**DNAJB11 DnaJ homolog subfamily B member 11, Sus scrofa [F1SFJ8]**

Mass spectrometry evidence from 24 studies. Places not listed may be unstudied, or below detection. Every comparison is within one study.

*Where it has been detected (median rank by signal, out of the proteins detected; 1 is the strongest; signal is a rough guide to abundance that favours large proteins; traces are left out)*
  pancreas  #270 of 6500 (2 studies, 260 to 280)
  endometrium  #580 of 5100 (1 study)
  anterior pituitary cells  #970 of 6400 (1 study)
  pancreatic ductal organoids  #1200 of 8300 (1 study)
  vocal fold  #570 of 1600 (1 study)
  liver  #1200 of 5600 (1 study)
  pituitary gland  #1300 of 6400 (1 study)
  granulosa cells  #1100 of 3700 (2 studies, 780 to 1400)
  peripheral blood mononuclear cells  #1100 of 2800 (1 study)
  distal colon  #1300 of 3200 (1 study)
  breast  #1100 of 2200 (1 study)
  jejunum  #910 of 1300 (1 study)
  lung  #2000 of 6100 (1 study)
  stomach pylorus  #1500 of 3000 (1 study)
  oocytes  #1200 of 1700 (1 study)
  jejunum  #1700 of 3500 (1 study)
  cecum  #1800 of 3500 (1 study)
  airway leukocytes  #1500 of 2400 (1 study)
  IPEC-J2 cells  #1400 of 2000 (1 study)
  right atrium  #2300 of 5200 (1 study)
  left atrium  #2400 of 5200 (1 study)
  right ventricle  #2400 of 5000 (1 study)
  lung  #2300 of 4600 (1 study)
  left ventricle  #2400 of 5000 (1 study)
  lung lower lobe  #2000 of 3200 (1 study)
  lung upper lobe  #2000 of 2900 (1 study)
  ileum  #2200 of 3300 (1 study)
  kidney  #2300 of 3300 (1 study)
  caudate nucleus  #3300 of 5100 (1 study)
  longissimus dorsi muscle  #3400 of 5100 (1 study)